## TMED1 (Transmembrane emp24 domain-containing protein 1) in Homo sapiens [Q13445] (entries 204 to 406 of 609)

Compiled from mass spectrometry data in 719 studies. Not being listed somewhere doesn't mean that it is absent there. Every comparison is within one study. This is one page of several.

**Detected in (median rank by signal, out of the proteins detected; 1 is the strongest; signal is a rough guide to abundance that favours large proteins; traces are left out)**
- monocytes  #1900 of 3000 (1 study)
- olfactory mucosa  #2000 of 3300 (1 study)
- neural stem cells  #3200 of 8400 (2 studies, 3200 to 3300)
- CuFi-5 cells  #2100 of 3700 (1 study)
- THP-1 macrophages  #2600 of 5500 (3 studies, 2500 to 3900)
- lung  #3000 of 7300 (4 studies, 2400 to 4700)
- SW1990 cells  #3000 of 7000 (1 study)
- bone marrow stromal stem cells  #2100 of 3700 (1 study)
- NB1 cells  #3200 of 8300 (2 studies, 2900 to 3600)
- HT-1080 cells  #3200 of 8200 (3 studies, 1700 to 3900)
- A549 cells (Homo sapiens with Simian adenovirus Y25 with Severe acute respiratory syndrome coronavirus 2)  #2900 of 6400 (1 study)
- left ventricle myocardium  #1900 of 2800 (1 study)
- craniopharyngioma  #2100 of 3600 (1 study)
- transplanted colon organoids  #2900 of 6700 (1 study)
- MCF10A cells  #3100 of 7300 (4 studies, 2200 to 5000)
- cardiac organoids  #2600 of 5200 (2 studies, 1800 to 3400)
- HSC-6 cells  #2000 of 3200 (1 study)
- embryoid bodies  #2500 of 4700 (1 study)
- glioblastoma cells  #3000 of 6800 (4 studies, 2500 to 4400)
- T-REx-293 cells  #3000 of 7100 (2 studies, 2500 to 3600)
- HSMM-C3 cells  #2300 of 4100 (1 study)
- IGROV1 cells  #2600 of 5200 (1 study)
- UPMM2 cells  #2000 of 3000 (1 study)
- BT-20 cells  #3300 of 8100 (1 study)
- ME-1 cells  #2800 of 5800 (1 study)
- HT-29 cells  #3500 of 9100 (3 studies, 3000 to 3600)
- Tig120 fibroblasts  #2100 of 3500 (1 study)
- pancreatic neuroendocrine neoplasm  #3000 of 7000 (1 study)
- PSN1 cells  #3400 of 8900 (1 study)
- 1BR3-hTERT cells  #3100 of 7400 (1 study)
- glioblastoma primary cells  #2100 of 3200 (1 study)
- MOLM-13 cells  #3200 of 7600 (2 studies, 3100 to 3300)
- H441 cells  #3200 of 7700 (2 studies, 2500 to 4000)
- LX-2 cells  #3100 of 7300 (2 studies, 1900 to 4400)
- coronary artery endothelial cells  #2500 of 4800 (1 study)
- iPSC-derived cardiomyocyte differentiation culture  #2400 of 4400 (1 study)
- teratoma  #2200 of 3400 (1 study)
- mature monocyte-derived dendritic cells  #2300 of 3800 (1 study)
- OE33 cells  #2700 of 5500 (1 study)
- astrocytes (Homo sapiens with Human immunodeficiency virus 1 with Severe acute respiratory syndrome coronavirus 2)  #2800 of 5600 (1 study)
- EGI-1 cells  #2800 of 5800 (1 study)
- synovial membrane  #3100 of 7000 (1 study)
- OVSAHO cells  #2600 of 5000 (1 study)
- dermal fibroblasts  #2700 of 5300 (10 studies, middle half 2300 to 2800)
- skull  #2400 of 4200 (2 studies, 2200 to 2600)
- stem cell-derived cardiomyocyte aggregates  #2300 of 4000 (1 study)
- organotypic epidermis  #3100 of 6700 (1 study)
- AGS cells  #2700 of 5300 (3 studies, 2600 to 3300)
- KG-1a cells  #2900 of 6000 (1 study)
- interventricular septum  #2800 of 5400 (1 study)
- Flp-In 293 cells  #3300 of 7700 (1 study)
- cortical organoids  #2600 of 4800 (1 study)
- Jurkat cells  #3100 of 7000 (8 studies, middle half 2400 to 3600)
- OVCAR-3 cells  #3500 of 8700 (2 studies, 3400 to 3700)
- kidney  #2300 of 3800 (4 studies, 2000 to 2800)
- lung microvascular endothelial cells  #2600 of 4600 (1 study)
- cerebral organoids  #2900 of 6100 (6 studies, 2300 to 3400)
- Kasumi-1 cells  #2900 of 5900 (1 study)
- tumor pericytes  #2800 of 5600 (1 study)
- kidney tubular epithelial cells  #3600 of 9200 (1 study)
- T cells  #2700 of 5100 (3 studies, 2300 to 3700)
- adipose-derived stem cells  #2100 of 3100 (1 study)
- OMM2.3 cells  #2200 of 3300 (1 study)
- pelvis  #2800 of 5400 (1 study)
- colon organoids  #3300 of 7500 (1 study)
- dermal lymphatic endothelial cells  #2600 of 4600 (1 study)
- HMy2.C1R cells  #3400 of 7700 (1 study)
- glioma stem cells  #3500 of 8500 (2 studies, 3500 to 3600)
- aortic smooth muscle cells  #2800 of 5300 (1 study)
- A375 cells  #3000 of 6100 (9 studies, middle half 2800 to 4000)
- SW1463 cells  #3600 of 8600 (1 study)
- anterior lens capsule  #2900 of 5500 (1 study)
- DU145 cells  #3000 of 6200 (2 studies, 2500 to 3600)
- fibroblasts (Homo sapiens with Murine respirovirus)  #3300 of 7300 (1 study)
- cholangiocytes  #3300 of 7500 (1 study)
- TEX cells  #3200 of 6800 (1 study)
- iPSC-derived myoblasts  #2900 of 5700 (1 study)
- PNT1A cells  #2800 of 5300 (1 study)
- iPSC-derived astrocytes (Homo sapiens with JC polyomavirus)  #3400 of 7600 (1 study)
- H4 neuroglioma cells  #2300 of 3500 (1 study)
- A549-hACE2 cells  #3200 of 6700 (1 study)
- RERF-LC-KJ cells  #2200 of 3300 (1 study)
- nasal mucosa  #2500 of 4000 (1 study)
- lung adenocarcinoma cells  #3300 of 7100 (2 studies, 3000 to 3600)
- LS1034 cells  #3500 of 7900 (1 study)
- monocyte-derived mature dendritic cells (Homo sapiens with Human alphaherpesvirus 2)  #2400 of 3900 (1 study)
- Calu-3 cells  #3400 of 7400 (2 studies, 3300 to 3500)
- enteroids  #3100 of 6300 (1 study)
- SK-OV-3 cells  #2700 of 4900 (2 studies, 2300 to 3200)
- iPSC-derived macrophages  #3200 of 6400 (2 studies, 1500 to 4800)
- neutrophils  #2800 of 5000 (1 study)
- colon  #3000 of 5600 (2 studies, 1900 to 4000)
- Huh7 xenograft tumor (Homo sapiens with Mus musculus)  #2600 of 4400 (1 study)
- astrocytes (Homo sapiens with Severe acute respiratory syndrome coronavirus 2)  #3000 of 5600 (1 study)
- HEK293T cells (Homo sapiens with Severe acute respiratory syndrome coronavirus 2)  #2900 of 5200 (1 study)
- A2780 cells  #3400 of 7300 (3 studies, 2800 to 3600)
- vertebra  #3000 of 5700 (1 study)
- DKFZ-BT40 cells  #3000 of 5600 (1 study)
- A549-hACE2 cells (Homo sapiens with Severe acute respiratory syndrome coronavirus 2)  #3300 of 6700 (1 study)
- DLD-1 cells  #3500 of 7800 (4 studies, 2800 to 3900)
- gastric cancer cell lines  #3500 of 7500 (1 study)
- BeWo b30 cells  #2500 of 4000 (1 study)
- peripheral blood leukemia cells  #3000 of 5600 (3 studies, 2900 to 3200)
- bronchial epithelial cells  #2700 of 4600 (2 studies, 2300 to 3100)
- HL-60 cells  #3000 of 5500 (2 studies, 2800 to 3200)
- HEL cells  #3000 of 5500 (1 study)
- astrocytes  #2800 of 4800 (2 studies, 2400 to 3100)
- A549 cells  #3300 of 6500 (18 studies, middle half 2700 to 3700)
- liver metastasis  #3400 of 7000 (1 study)
- induced pluripotent stem cells  #3600 of 7900 (11 studies, middle half 2600 to 4700)
- acute myeloid leukemia cells  #2700 of 4300 (1 study)
- HCT-15 cells  #3100 of 5900 (2 studies, 2900 to 3300)
- C3A cells  #2400 of 3400 (1 study)
- A549 cells (Homo sapiens with Influenza A virus)  #3800 of 8600 (3 studies, 3700 to 4100)
- peripheral blood AML blasts  #3000 of 5500 (1 study)
- melanoma  #3500 of 7300 (3 studies, 3300 to 4500)
- MDA-MB-468 cells  #3900 of 8800 (2 studies, 3700 to 4000)
- Panc 10.05 cells  #3100 of 5500 (1 study)
- PEO1 cells  #3300 of 6300 (1 study)
- iPSC-derived neurons  #3600 of 7500 (4 studies, 2800 to 4200)
- aortic valve  #2600 of 3800 (1 study)
- urothelial tumor cells  #2600 of 3700 (1 study)
- NT2-D1 cells  #3000 of 5000 (1 study)
- 22Rv1 cells  #3000 of 5200 (3 studies, 2000 to 3100)
- SH-SY5Y cells  #3700 of 7500 (7 studies, 2900 to 4200)
- Huh7 cells (Homo sapiens with MERS coronavirus)  #3500 of 6900 (1 study)
- HPAC cells  #3300 of 6100 (1 study)
- NIH:OVCAR-3 cells  #3000 of 4900 (1 study)
- HEK293 Flp-In cells  #3900 of 8400 (1 study)
- HCT116 cells  #3400 of 6500 (16 studies, middle half 3000 to 3800)
- Ewing sarcoma xenograft tumors (Homo sapiens with Mus musculus)  #3200 of 5600 (1 study)
- Caco-2 cells (Homo sapiens with Severe acute respiratory syndrome coronavirus 2)  #3600 of 7400 (1 study)
- pancreatic stroma  #3100 of 5300 (1 study)
- A549-ACE2 cells (Homo sapiens with Severe acute respiratory syndrome-related coronavirus)  #3200 of 5700 (1 study)
- SKOV3-IP1 cells  #3400 of 6300 (1 study)
- OV231 cells  #3600 of 7200 (1 study)
- colorectal tumor  #3800 of 8000 (2 studies, 2800 to 4900)
- HaCaT cells  #3900 of 8400 (3 studies, 590 to 4300)
- OECM-1 cells  #3500 of 6700 (1 study)
- LS180 cells  #4500 of 11000 (1 study)
- Calu-3 cells (Homo sapiens with Severe acute respiratory syndrome coronavirus 2)  #3700 of 7400 (3 studies, 3200 to 5000)
- foreskin fibroblasts  #3100 of 5100 (2 studies, 2100 to 4100)
- JJN-3 cells  #4000 of 8400 (1 study)
- HPNE cells  #3100 of 4900 (1 study)
- K562 cells  #3600 of 6900 (13 studies, middle half 3000 to 4000)
- blood platelets  #2800 of 4100 (1 study)
- skin  #3000 of 4800 (3 studies, 2300 to 3200)
- pancreatic stellate cells  #2800 of 4200 (1 study)
- MRC-5 cells  #3400 of 5900 (1 study)
- intracellular in epithelial cells (Pseudomonas aeruginosa with Homo sapiens)  #2800 of 4200 (1 study)
- MelJuSo cells  #3600 of 6700 (1 study)
- IMR-90 cells  #3800 of 7500 (1 study)
- MM.1S cells  #3500 of 6400 (4 studies, 2100 to 4900)
- Huh7 cells (Homo sapiens with Severe acute respiratory syndrome coronavirus 2)  #3800 of 7600 (1 study)
- A549-ACE2 cells (Homo sapiens with Severe acute respiratory syndrome coronavirus 2)  #3200 of 5400 (2 studies, 3100 to 3400)
- Ishikawa cells  #3200 of 5400 (2 studies, 2200 to 4300)
- Hep3B2.1-7 cells  #3600 of 6600 (1 study)
- soleus muscle  #3000 of 4700 (2 studies, 2000 to 4000)
- NB4 cells  #3400 of 6000 (1 study)
- A549-ACE2 cells  #3300 of 5400 (2 studies, 3200 to 3300)
- BJ-5ta cells  #3600 of 6400 (1 study)
- medulloblastoma  #3900 of 7700 (2 studies, 2900 to 4900)
- MRC-5 cells (Homo sapiens with Simian adenovirus Y25 with Severe acute respiratory syndrome coronavirus 2)  #3400 of 5900 (1 study)
- bronchial epithelial cells (Homo sapiens with Severe acute respiratory syndrome-related coronavirus)  #3300 of 5400 (1 study)
- ML-2 cells  #3400 of 5800 (1 study)
- DAOY cells  #3400 of 5900 (2 studies, 2800 to 4000)
- bronchial epithelial cells (Homo sapiens with Severe acute respiratory syndrome coronavirus 2)  #3300 of 5400 (1 study)
- 1321N1 cells  #4700 of 11000 (1 study)
- colorectal cancer organoids  #3600 of 6400 (1 study)
- MFM223 and MDA-MB-231 cells  #3700 of 6900 (1 study)
- THP-1 cells  #3500 of 6100 (6 studies, 2300 to 4000)
- iPSC-derived midbrain progenitor cells  #3700 of 6700 (1 study)
- Huh7 cells  #3900 of 7400 (9 studies, middle half 3100 to 4000)
- HLE-B3 cells  #3100 of 4600 (1 study)
- kidney cortex  #3600 of 6200 (1 study)
- iPSC-derived retinal pigment epithelium  #3900 of 7600 (1 study)
- Huh7 cells (Homo sapiens with SARS coronavirus)  #3600 of 6500 (1 study)
- H460 cells  #3700 of 6500 (1 study)
- AML blasts  #3500 of 5800 (2 studies, 3400 to 3500)
- PLB-985 cells  #3500 of 5900 (1 study)
- SK-N-BE(2) cells (Homo sapiens with Human alphaherpesvirus 3)  #3400 of 5600 (1 study)
- LS174T cells  #3600 of 6000 (1 study)
- MEG-01 cells  #4000 of 7300 (2 studies, 3200 to 4700)
- GAMG cells  #3900 of 7000 (2 studies, 3400 to 4400)
- midbrain organoids  #3700 of 6300 (1 study)
- embryonic stem cells  #4200 of 8100 (4 studies, 3000 to 5700)
- A549 cells (Homo sapiens with Influenza B virus)  #3400 of 5300 (1 study)
- 293T cells (Homo sapiens with Severe acute respiratory syndrome coronavirus 2)  #4100 of 7600 (1 study)
- SEM cells  #4300 of 8100 (1 study)
- skeletal muscle  #3200 of 4600 (2 studies, 2900 to 3600)
- HAP1 cells  #4100 of 7400 (6 studies, 3500 to 4400)
- U937 cells  #3500 of 5400 (4 studies, 2200 to 3800)
- 293T cells  #4200 of 7600 (1 study)
- MIA PaCa-2 cells  #3700 of 6100 (7 studies, 3000 to 4500)
- WM239A cells  #4000 of 7200 (1 study)
- GP2d cells  #3800 of 6200 (1 study)
- NCI-H929 cells  #4500 of 8500 (1 study)
- ES-2 cells  #3400 of 4800 (1 study)
- colon mucosa  #3400 of 4900 (1 study)
- osteoblasts  #4100 of 7100 (1 study)
- bladder cancer cell lines  #3400 of 4900 (1 study)
- RKO cells  #4100 of 7100 (4 studies, 3600 to 4200)
- KG-1 cells  #3800 of 6000 (1 study)